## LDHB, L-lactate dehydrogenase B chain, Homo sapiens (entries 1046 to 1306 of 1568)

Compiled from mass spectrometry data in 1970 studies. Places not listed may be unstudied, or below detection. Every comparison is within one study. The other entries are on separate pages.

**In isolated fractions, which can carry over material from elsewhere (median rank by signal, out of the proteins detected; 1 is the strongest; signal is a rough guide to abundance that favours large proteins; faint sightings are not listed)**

  MDA-MB-231 cells, culture medium [#70 of 2000 (3 studies, 22 to 80)]
  angular gyrus, Sarkosyl-soluble fraction [#100 of 4000 (1 study)]
  platelets, secretome [#69 of 1900 (1 study)]
  HEK293T cells, lysosomes [#85 of 2700 (1 study)]
  HEK293 cells, nucleoplasm [#99 of 3700 (2 studies, 74 to 120)]
  middle frontal gyrus, membranes [#67 of 1700 (1 study)]
  naive pluripotent stem cells, chromatin [#120 of 5600 (1 study)]
  HCT116 cells, membranes [#92 of 3100 (2 studies, 90 to 94)]
  brain, sarkosyl-insoluble fraction [#83 of 2500 (1 study)]
  HNSCC cell lines, culture medium [#91 of 3000 (1 study)]
  pancreatic cancer cell lines, culture medium [#91 of 2900 (2 studies, 51 to 130)]
  Kelly cells, culture medium [#44 of 690 (1 study)]
  AGS cells, extracellular vesicles (Homo sapiens with Helicobacter pylori) [#69 of 1600 (1 study)]
  umbilical vein endothelial cells, mitochondria [#94 of 2900 (1 study)]
  HUVEC, extracellular vesicles (Homo sapiens with Zika virus) [#45 of 660 (1 study)]
  SK-N-BE(2)-C cells, plasma membrane [#120 of 4900 (1 study)]
  pancreatic cancer cell lines, cell surface [#100 of 3600 (1 study)]
  substantia nigra pars compacta, neuromelanin granules [#61 of 1200 (1 study)]
  mesenchymal stromal cells, extracellular vesicles [#83 of 2200 (1 study)]
  MDA-MB-231 cells, sheddome supernatant [#81 of 2100 (1 study)]
  MDA-MB-231 cells, exosomes [#42 of 530 (1 study)]
  HEK293F cells, microsomes [#110 of 3500 (1 study)]
  16HBE14o- cells, microvesicles [#110 of 3800 (1 study)]
  HaCaT cells, culture medium [#62 of 1100 (3 studies, 37 to 370)]
  cancer-associated fibroblasts, culture medium [#120 of 4100 (1 study)]
  SH-SY5Y cells, plasma membrane [#130 of 4600 (1 study)]
  ARPE-19 cells, extracellular vesicles [#80 of 1700 (1 study)]
  adipocytes, culture medium [#77 of 1600 (1 study)]
  786-O cells, extracellular vesicles [#51 of 690 (1 study)]
  HT-1197 cells, amyloid fraction [#76 of 1500 (1 study)]
  IGR37 cells, insoluble secretome fraction [#41 of 420 (1 study)]
  kidney tubulointerstitium, cellular fraction [#90 of 2000 (1 study)]
  NBL-S cells, plasma membrane [#140 of 4800 (1 study)]
  cingulate gyrus, sarkosyl-insoluble fraction [#67 of 1100 (1 study)]
  HEK293T cells, culture medium [#81 of 1600 (1 study)]
  LN-308 cells, culture medium [#67 of 1100 (1 study)]
  induced pluripotent stem cells, mitochondria-enriched membranes [#120 of 3300 (1 study)]
  KG-1a cells, SMA-resistant membranes [#110 of 2700 (1 study)]
  neuroblastoma xenograft, plasma membrane [#140 of 4300 (1 study)]
  Kelly cells, plasma membrane [#120 of 3400 (1 study)]
  colorectal cancer organoids, culture medium [#130 of 3700 (1 study)]
  keratinocytes, culture medium [#80 of 1400 (2 studies, 69 to 91)]
  H522 cells, culture medium [#77 of 1300 (1 study)]
  frontal cortex, sarkosyl-insoluble fraction [#84 of 1400 (2 studies, 69 to 99)]
  H2228 cells, culture medium [#83 of 1300 (1 study)]
  LN-18 cells, culture medium [#52 of 510 (1 study)]
  red blood cells, membranes [#64 of 770 (2 studies, 48 to 80)]
  HUVEC, extracellular matrix deposit [#96 of 1700 (1 study)]
  SupT1 cells, virions (Homo sapiens with Human immunodeficiency virus 1) [#45 of 370 (1 study)]
  iPSC-derived astrocytes, culture medium [#130 of 3100 (1 study)]
  T98G cells, culture medium [#50 of 450 (1 study)]
  NB-19 cells, culture medium [#65 of 750 (1 study)]
  adipose-derived mesenchymal stromal cells, culture medium [#73 of 880 (3 studies, 56 to 110)]
  BxPC-3 cells, culture medium [#120 of 2600 (1 study)]
  brain white matter, myelin [#170 of 4600 (1 study)]
  MDA-MB-231 cells, extracellular vesicles [#95 of 1500 (8 studies, middle half 84 to 140)]
  spinal cord, insoluble fraction [#65 of 690 (1 study)]
  NGP cells, plasma membrane [#180 of 5500 (1 study)]
  Jurkat cells, extracellular vesicles [#140 of 3100 (2 studies, 45 to 230)]
  MDA-MB-231 cells, membranes [#170 of 4300 (1 study)]
  CD4+ T cells, extracellular vesicles [#81 of 1000 (1 study)]
  HAP1 cells, mitochondria [#140 of 2700 (1 study)]
  MCF10A cells, extracellular vesicles [#83 of 1000 (3 studies, 65 to 130)]
  regulatory T cells, extracellular vesicles [#76 of 840 (1 study)]
  U2OS cells, nucleus [#140 of 3100 (1 study)]
  vascular smooth muscle cells, extracellular vesicles [#130 of 2300 (2 studies, 120 to 140)]
  hTERT-RPE1 cells, culture medium [#62 of 540 (1 study)]
  KM12L4a cells, culture medium [#140 of 2700 (1 study)]
  circulating angiogenic cells, culture medium [#90 of 1100 (1 study)]
  iPSC-derived astrocytes, extracellular vesicles [#160 of 3600 (1 study)]
  A3.01 cells, extracellular vesicles [#76 of 770 (1 study)]
  Jurkat cells, SMA-resistant membranes [#110 of 1500 (1 study)]
  liver, mitochondria [#61 of 480 (1 study)]
  red blood cells, membrane vesicles [#56 of 410 (1 study)]
  HEK293F cells, sucrose cushion pellet [#120 of 2000 (1 study)]
  urine, extracellular vesicles [#90 of 1000 (12 studies, middle half 54 to 130)]
  liver, RIPA-soluble fraction [#130 of 2200 (1 study)]
  BEAS-2B cells, nucleus [#170 of 3600 (1 study)]
  platelets, extracellular vesicles [#68 of 570 (2 studies, 53 to 83)]
  fibroblasts, virions (human cytomegalovirus with Homo sapiens) [#57 of 400 (1 study)]
  fibroblasts, mitochondria-enriched membranes [#160 of 3100 (1 study)]
  HCA2 fibroblasts, cytosol [#50 of 300 (1 study)]
  trophectoderm stem cells, extracellular vesicles [#140 of 2300 (1 study)]
  K562 cells, extracellular vesicles [#120 of 1700 (2 studies)]
  AGS cells, extracellular vesicles [#110 of 1400 (1 study)]
  iPSC-derived astrocytes, extracellular vesicles (Homo sapiens with JC polyomavirus) [#180 of 3600 (1 study)]
  H69AR cells, membranes [#84 of 830 (1 study)]
  K562 cells, lysosomal insoluble fraction [#180 of 3600 (1 study)]
  neutrophils, cytosol [#92 of 980 (2 studies, 87 to 98)]
  HBEC3-KT cells, culture medium [#63 of 460 (1 study)]
  BJ fibroblasts, protein aggregates [#120 of 1500 (1 study)]
  mesenchymal progenitors, culture medium [#41 of 190 (1 study)]
  SH-SY5Y cells, extracellular neuromelanin-like granules [#130 of 1900 (1 study)]
  HEK293T cells, extracellular vesicles [#150 of 2300 (4 studies, 73 to 240)]
  engineered vascular tissue, soluble extract [#280 of 8100 (1 study)]
  CD8+ T cells, extracellular vesicles [#74 of 580 (1 study)]
  brain microvascular endothelial cells, extracellular vesicles (Homo sapiens with Escherichia coli) [#110 of 1200 (1 study)]
  A549 cells, early endosomes (Homo sapiens with Influenza A virus) [#270 of 7400 (1 study)]
  BxPC-3 cells, extracellular vesicles [#190 of 3600 (2 studies, 180 to 190)]
  parietal cortex, extracellular matrix [#76 of 590 (1 study)]
  A549 cells, late endosomes (Homo sapiens with Influenza A virus) [#270 of 7200 (1 study)]
  MHCC97L cells, extracellular vesicles [#120 of 1500 (1 study)]
  breast milk, milk serum [#45 of 200 (1 study)]
  prefrontal cortex, small extracellular vesicles [#72 of 510 (1 study)]
  pancreatic cancer cell lines, nucleus [#170 of 2800 (1 study)]
  RPE-1 cells, culture medium [#66 of 410 (1 study)]
  HEK293 cells, mitochondria [#180 of 3100 (6 studies, 87 to 530)]
  kidney machine perfusate, depleted of abundant proteins [#80 of 600 (1 study)]
  HCT116 cells, extracellular vesicles [#82 of 630 (1 study)]
  dental pulp stem cells, culture medium [#160 of 2300 (1 study)]
  SU-DHL-5 cells, chromatin [#190 of 3400 (1 study)]
  HEK293 cells, polysome fractions 9-10 [#180 of 2900 (1 study)]
  substantia nigra, synaptosomes [#110 of 1100 (1 study)]
  H1299 cells, nuclear inclusions [#190 of 3300 (1 study)]
  SiHa cells, cytoplasm [#160 of 2200 (1 study)]
  gastric mucus, mucus [#110 of 970 (1 study)]
  N/TERT keratinocytes, culture medium [#93 of 740 (1 study)]
  HBEC34-KT cells, culture medium [#130 of 1400 (1 study)]
  T cells, extracellular vesicles [#81 of 560 (1 study)]
  dermal fibroblasts, culture medium [#130 of 1500 (2 studies, 120 to 150)]
  ASC52telo cells, extracellular vesicles [#210 of 3700 (1 study)]
  DOK cells, migrasomes [#160 of 2300 (1 study)]
  virions (Human betaherpesvirus 5 with Homo sapiens) [#170 of 2300 (2 studies, 130 to 200)]
  HEK293 cells, extracellular vesicles [#98 of 770 (1 study)]
  KE-37 cells, centrosomes [#200 of 3000 (1 study)]
  metastatic melanoma tissue, extracellular vesicles [#280 of 6000 (1 study)]
  PANC-1 cells, extracellular vesicles [#180 of 2500 (1 study)]
  leukocyte- and platelet-rich fibrin, culture medium [#110 of 900 (1 study)]
  monocyte-derived macrophages, culture medium [#110 of 930 (1 study)]
  dermal fibroblasts, microfibrils [#61 of 270 (1 study)]
  K562 cells, mitochondria insoluble fraction [#190 of 2700 (1 study)]
  fetal cortex cerebroids, insoluble extracellular matrix fraction [#190 of 2500 (1 study)]
  MCF-7 cells, extracellular vesicles [#120 of 940 (3 studies, 22 to 420)]
  stem cells from human exfoliated deciduous teeth, culture medium [#180 of 2100 (1 study)]
  brain microvascular endothelial cells, extracellular vesicles [#150 of 1500 (3 studies, 63 to 400)]
  placental mesenchymal stromal cells, extracellular vesicles [#120 of 880 (1 study)]
  MRC-5 cells, extracellular vesicles [#120 of 830 (1 study)]
  pancreatic cancer cells, culture medium [#150 of 1300 (1 study)]
  SK-MEL-147 cells, extracellular vesicles [#91 of 500 (1 study)]
  bronchoalveolar lavage fluid, depleted of abundant proteins [#140 of 1200 (2 studies, 120 to 160)]
  H1975 cells, culture medium [#120 of 920 (2 studies, 81 to 170)]
  retina, extracellular vesicles [#150 of 1300 (1 study)]
  KU812 cells, RNA-binding proteome [#160 of 1400 (1 study)]
  aorta, anion exchange late peak [#140 of 1200 (1 study)]
  MDS-L cells, nucleus [#210 of 2400 (1 study)]
  PC-3 cells, extracellular vesicles [#130 of 1000 (3 studies, 39 to 160)]
  angular gyrus, sarkosyl-insoluble fraction [#370 of 7500 (1 study)]
  AC16 cells, extracellular vesicles [#190 of 2000 (1 study)]
  H3255 cells, culture medium [#120 of 840 (1 study)]
  fibroblasts, culture medium [#98 of 510 (2 studies, 52 to 140)]
  amniotic fluid, extracellular vesicles [#260 of 3400 (3 studies, 200 to 360)]
  16HBE14o- cells, extracellular vesicles [#150 of 1200 (1 study)]
  RL95-2 cells, extracellular vesicles [#170 of 1400 (1 study)]
  cerebral organoids, extracellular vesicles [#160 of 1300 (1 study)]
  mesenchymal stem cells, culture medium [#140 of 950 (1 study)]
  appendix, lysosome-enriched fraction [#210 of 2100 (1 study)]
  adipose-derived stem cells, culture medium [#120 of 700 (1 study)]
  seminal plasma, extracellular vesicles [#220 of 2200 (1 study)]
  blood vessel organoids, secretome [#100 of 510 (1 study)]
  breast cancer cell lines, culture medium [#180 of 1500 (1 study)]
  aorta, heparin cation exchange peak [#210 of 1900 (1 study)]
  HEK293 cells, nucleus [#170 of 1200 (1 study)]
  IMR-90 cells, culture medium [#79 of 270 (1 study)]
  amniotic mesenchymal stem cells, culture medium [#150 of 970 (1 study)]
  stomach, ultrafiltrate below 10 kDa [#200 of 1700 (1 study)]
  NALM-6 cells, SMA-resistant membranes [#120 of 580 (1 study)]
  blood plasma, extracellular vesicles [#150 of 930 (9 studies, middle half 140 to 180)]
  HCC4006 cells, culture medium [#140 of 850 (1 study)]
  podocytes, integrin adhesion complexes [#82 of 280 (1 study)]
  SK-N-AS cells, plasma membrane [#330 of 4400 (1 study)]
  HEK293 cells, exported nanoparticle-condensate complexes [#250 of 2500 (1 study)]
  HEK293 cells, polysome fractions 11-20 [#240 of 2300 (1 study)]
  bone marrow mesenchymal stromal cells, culture medium [#220 of 1900 (1 study)]
  amniotic epithelial cells, culture medium [#150 of 890 (1 study)]
  lung microvascular endothelial cells, culture medium [#89 of 300 (1 study)]
  endothelial cell-pericyte junctions, cell-cell junctions [#130 of 630 (1 study)]
  cerebrospinal fluid, extracellular vesicles [#160 of 880 (2 studies, 120 to 190)]
  pancreatic cancer stem cells, culture medium [#200 of 1400 (1 study)]
  K562 cells, lysosomes [#320 of 3700 (1 study)]
  HL-60 cells, SMA-resistant membranes [#200 of 1400 (1 study)]
  RPE1 cells, DNA-protein cross-links [#250 of 2200 (1 study)]
  BxPC-3 cells, extracellular vesicles (Homo sapiens with Rattus norvegicus) [#170 of 960 (1 study)]
  aorta, whole extract [#200 of 1200 (1 study)]
  aorta, anion exchange early peak [#190 of 1200 (1 study)]
  articular cartilage explants, culture medium [#120 of 460 (1 study)]
  caudate nucleus, extracellular vesicles [#160 of 840 (1 study)]
  cerebrospinal fluid, bead-enriched fraction [#170 of 880 (1 study)]
  HEK293T cells, mitochondria [#310 of 2800 (3 studies, 150 to 510)]
  cerebrospinal fluid, depleted of abundant proteins [#160 of 750 (3 studies, 160 to 310)]
  retinal pigment epithelium, mitochondria-enriched fraction [#380 of 4100 (1 study)]
  hemodialysis filter membrane eluate, eluate [#190 of 1000 (1 study)]
  SH-SY5Y cells, mitochondria [#320 of 3000 (1 study)]
  prefrontal cortex, extracellular vesicles [#170 of 820 (1 study)]
  blood plasma, depleted of abundant proteins [#190 of 1000 (13 studies, middle half 180 to 220)]
  Jurkat cells, nucleus [#260 of 1900 (1 study)]
  skin, cellular extract [#230 of 1500 (1 study)]
  BJAB cells, cell surface [#190 of 940 (1 study)]
  L363 cells, cell surface [#340 of 3000 (1 study)]
  MHCC97L cells, culture medium [#210 of 1100 (1 study)]
  MT-2 cells, extracellular vesicles (Homo sapiens with human T-lymphotropic virus 1) [#150 of 570 (1 study)]
  bronchial epithelial cells, apical secretome [#140 of 500 (1 study)]
  blood serum, depleted of abundant proteins [#200 of 960 (4 studies, 160 to 260)]
  MDA-MB-231 cells, perchloric acid-soluble fraction [#150 of 540 (1 study)]
  neutrophils, neutrophil extracellular traps [#160 of 640 (1 study)]
  HCC4018 cells, culture medium [#250 of 1500 (1 study)]
  keratinocytes, integrin adhesion complexes [#250 of 1500 (1 study)]
  glioma cells, extracellular vesicles [#210 of 980 (1 study)]
  cardiac progenitor cells, extracellular vesicles [#220 of 1100 (1 study)]
  aortic valve, extracellular vesicles [#200 of 900 (1 study)]
  kidney tubulointerstitium, extracellular matrix-enriched fraction [#270 of 1500 (1 study)]
  hippocampus, extracellular vesicles [#200 of 870 (1 study)]
  HCC4011 cells, culture medium [#200 of 850 (1 study)]
  cerebral cortex, synaptosomes [#200 of 840 (1 study)]
  PC-3 cells, membranes [#480 of 4600 (1 study)]
  NCCIT cells, membranes [#410 of 3400 (1 study)]
  HEK293F cells, nucleus [#510 of 5100 (1 study)]
  lung adenocarcinoma cell lines, membranes [#340 of 2200 (1 study)]
  endometrial tumor, extracellular vesicles [#220 of 900 (1 study)]
  trophectoderm stem cells, cell surface [#230 of 1000 (1 study)]
  liver, RIPA-insoluble fraction [#300 of 1600 (1 study)]
  MT-2 cells, culture medium (Homo sapiens with human T-lymphotropic virus 1) [#230 of 830 (1 study)]
  K562 cells, mitochondria soluble fraction [#380 of 2200 (1 study)]
  MM.1S cells, cell surface [#440 of 2900 (1 study)]
  RPMI 8226 cells, cell surface [#470 of 3400 (1 study)]
  MOLM-13 cells, mitochondria [#370 of 2100 (1 study)]
  fetal cortex cerebroids, soluble ECM fraction [#430 of 2800 (1 study)]
  bone marrow, extracellular vesicles [#260 of 950 (1 study)]
  lung, insoluble fraction [#310 of 1400 (1 study)]
  IMR-90 cells, lysosomes [#300 of 1300 (1 study)]
  carotid atherosclerotic plaque, extracellular vesicles [#270 of 980 (2 studies, 230 to 300)]
  cerebral cortex, sarkosyl-insoluble fraction [#360 of 1800 (1 study)]
  HF-TERT fibroblasts, cell surface (Homo sapiens with human cytomegalovirus) [#350 of 1700 (1 study)]
  SK-OV-3 cells, extracellular vesicles [#290 of 1200 (1 study)]
  breast adipose tissue, extracellular vesicles [#410 of 2300 (1 study)]
  cerebral cortex, microvessels [#680 of 6100 (1 study)]
  ascites, extracellular vesicles [#350 of 1600 (2 studies, 250 to 450)]
  U2OS cells, microtubule-enriched residue [#470 of 2800 (1 study)]
  glioblastoma cells, mitochondria-associated membranes [#770 of 7500 (1 study)]
  primary NK cells, extracellular vesicles [#370 of 1700 (1 study)]
  trophectoderm stem cells, nanovesicles [#410 of 2100 (1 study)]
  brain microvessels, microvessels [#370 of 1600 (1 study)]
  breast fibroblasts, extracellular vesicles [#390 of 1900 (1 study)]
  iPSC-derived cortical neurons, insoluble fraction [#550 of 3200 (1 study)]
  HL-60 cells, nucleus [#430 of 1900 (1 study)]
  HCT116 cells, nucleus [#590 of 3500 (3 studies, 69 to 840)]
  dermal fibroblasts, extracellular matrix [#380 of 1400 (1 study)]
  IMR-90 cells, insoluble fraction [#880 of 7300 (1 study)]
  ARPE-19 cells, early endosomes [#540 of 2600 (1 study)]
  AMO-1 cells, cell surface [#560 of 2600 (3 studies, 64 to 660)]
  MRC-5 cells, membranes [#500 of 1800 (2 studies, 210 to 780)]
  N/TERT keratinocytes, cell surface [#620 of 2800 (1 study)]
  K562 cells, mitochondria [#660 of 3100 (1 study)]
  Caco-2 cells, membranes [#640 of 2600 (1 study)]
  iPSC-derived cardiac fibroblast matrix, decellularized extracellular matrix [#990 of 5700 (1 study)]
  NCI-H358 tumoroids, extracellular matrix extract [#660 of 2500 (1 study)]
  SH-SY5Y cells, cell surface [#660 of 2300 (1 study)]
  REH cells, cell surface [#660 of 2300 (1 study)]
  HEK293 cells, Sarkosyl-soluble fraction [#830 of 3300 (1 study)]
  ARH-77 cells, cell surface [#740 of 2500 (1 study)]
  RS4;11 cells, cell surface [#780 of 2600 (1 study)]
  rhabdomyosarcoma cells, membranes [#1000 of 4500 (1 study)]